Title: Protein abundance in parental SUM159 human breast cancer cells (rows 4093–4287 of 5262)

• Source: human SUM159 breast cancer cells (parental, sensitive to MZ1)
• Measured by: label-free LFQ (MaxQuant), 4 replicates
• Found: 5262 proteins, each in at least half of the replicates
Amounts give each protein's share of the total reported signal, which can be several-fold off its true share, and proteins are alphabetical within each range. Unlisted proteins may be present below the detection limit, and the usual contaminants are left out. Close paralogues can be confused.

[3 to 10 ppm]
ABCC2 [Q92887]; ABCC3 [O15438]; ABT1 [Q9ULW3]; ACAP2 [Q15057]; AFF4 [Q9UHB7]; AGAP3 [Q96P47]; AGFG2 [O95081]; AGPAT1 [Q99943]; AKAP9 [Q99996]; AKT2 [P31751]; ANTXR2 [P58335]; AP1G2 [O75843]; APP [P05067]; ARHGDIB [P52566]; ARHGEF12 [Q9NZN5]; ASAH1 [Q13510]; AURKB [Q96GD4]; BAZ2A [Q9UIF9]; BCL7C [Q8WUZ0]; BCL9L [Q86UU0]; BECN1 [Q14457]; BLOC1S1 [P78537]; BLOC1S2 [Q6QNY1]; BMP2K [Q9NSY1]; BPTF [Q12830]; CAMLG [P49069]; CD9 [P21926]; CDKAL1 [Q5VV42]; CEBPD [P49716]; CENPV [Q7Z7K6].
CEP85 [Q6P2H3]; CFAP36 [Q96G28]; CHAF1A [Q13111]; CHD1L [Q86WJ1]; CHML [P26374]; CHMP2B [Q9UQN3]; CHURC1 [Q8WUH1]; CIZ1 [Q9ULV3]; COIL [P38432]; COL14A1 [Q05707]; COL5A2 [P05997]; COMMD10 [Q9Y6G5]; COQ8B [Q96D53]; COQ9 [O75208]; COX11 [Q9Y6N1]; CPNE2 [Q96FN4]; CPNE8 [Q86YQ8]; CTDSPL2 [Q05D32]; DAPK3 [O43293]; DESI1 [Q6ICB0]; DOCK5 [Q9H7D0]; DPH2 [Q9BQC3]; DTX3L [Q8TDB6]; DYM [Q7RTS9]; EEF2K [O00418]; ELF1 [P32519]; EXOC6B [Q9Y2D4]; F8A1 [P23610]; FADS3 [Q9Y5Q0]; FAM107B [Q9H098].
FAM120C [Q9NX05]; FBXO3 [Q9UK99]; FRMD6 [Q96NE9]; FUT8 [Q9BYC5]; GATC [O43716]; GGT3P/GGT2P/GGT1 [A6NGU5]; GINS1 [Q14691]; GLCE [O94923]; GMPR [P36959]; GNPAT [O15228]; GON7 [Q9BXV9]; GPD1L [Q8N335]; GUF1 [Q8N442]; HACD2 [Q6Y1H2]; HACL1 [Q9UJ83]; HAX1 [O00165]; HDHD2 [Q9H0R4]; HELZ [P42694]; HIF1AN [Q9NWT6]; HLA-E [P13747]; HSPG2 [P98160]; HTRA3 [P83110]; IBA57 [Q5T440]; IFIT2 [P09913]; IMPACT [Q9P2X3]; IRF3 [Q14653]; JAK1 [P23458]; KIF14 [Q15058]; KIF3A [Q9Y496]; KRI1 [Q8N9T8].
LAMB3 [Q13751]; LCMT1 [Q9UIC8]; LLGL1 [Q15334]; LRRC8E [Q6NSJ5]; LRRCC1 [Q9C099]; LSR [Q86X29]; MALSU1 [Q96EH3]; MAN1A2 [O60476]; MAP3K7 [O43318]; MAPK9 [P45984]; MB21D2 [Q8IYB1]; MCTP2 [Q6DN12]; MED14 [O60244]; MED18 [Q9BUE0]; MED8 [Q96G25]; MEN1 [O00255]; MLST8 [Q9BVC4]; MOCS3 [O95396]; MPC2 [O95563]; MPHOSPH6 [Q99547]; MRPS18A [Q9NVS2]; MRPS25 [P82663]; MT-CO1 [P00395]; MT-ND5 [P03915]; MTA3 [Q9BTC8]; MTMR1 [Q13613]; NAGA [P17050]; NUCKS1 [Q9H1E3]; NUDT16 [Q96DE0]; OS9 [Q13438].
OXNAD1 [Q96HP4]; OXSM [Q9NWU1]; PAPSS2 [O95340]; PDPK1/PDPK2P [O15530]; PHKA1 [P46020]; PIGU [Q9H490]; PJA2 [O43164]; PKIG [Q9Y2B9]; PLEKHF1 [Q96S99]; PLSCR1 [O15162]; POGLUT3 [Q7Z4H8]; POLR1D [P0DPB6]; POLR2D [O15514]; PRAMEF17 [Q5VTA0]; PRCC [Q92733]; PREPL [Q4J6C6]; PRKAB1 [Q9Y478]; PRNP [P04156]; PRXL2A [Q9BRX8]; PTGS1 [P23219]; PTPN2 [P17706]; PTPRG [P23470]; RBM6 [P78332]; RBMS1 [P29558]; RETREG2 [Q8NC44]; RIPK4 [P57078]; RMND1 [Q9NWS8]; RNF113A [O15541]; RNF31 [Q96EP0]; RSRC2 [Q7L4I2].
RTN1 [Q16799]; S100A3 [P33764]; SAAL1 [Q96ER3]; SEL1L3 [Q68CR1]; SEMA3A [Q14563]; SH3BP1/BARGIN [Q9Y3L3]; SHMT1 [P34896]; SIAE [Q9HAT2]; SKIL [P12757]; SLC27A4 [Q6P1M0]; SLC30A9 [Q6PML9]; SLIT2 [O94813]; SMYD5 [Q6GMV2]; SORBS3 [O60504]; SPEN [Q96T58]; SPRY4 [Q9C004]; SRR [Q9GZT4]; SRSF4 [Q08170]; SSH1 [Q8WYL5]; STAU2 [Q9NUL3]; STBD1 [O95210]; SYNRG [Q9UMZ2]; TAF4 [O00268]; TCP11L1 [Q9NUJ3]; TIMM17B [O60830]; TIMM22 [Q9Y584]; TMED1 [Q13445]; TMEM115 [Q12893]; TMEM63B [Q5T3F8]; TMUB1 [Q9BVT8].
TRIM21 [P19474]; TRMT11 [Q7Z4G4]; UAP1L1 [Q3KQV9]; UBL7 [Q96S82]; USP48 [Q86UV5]; VPS36 [Q86VN1]; VPS50 [Q96JG6]; VPS51 [Q9UID3]; WBP4 [O75554]; WIPI2 [Q9Y4P8]; XPO4 [Q9C0E2]; XPO6 [Q96QU8]; XRCC4 [Q13426]; YY1/ZFP42/YY2 [P25490]; ZNF592 [Q92610].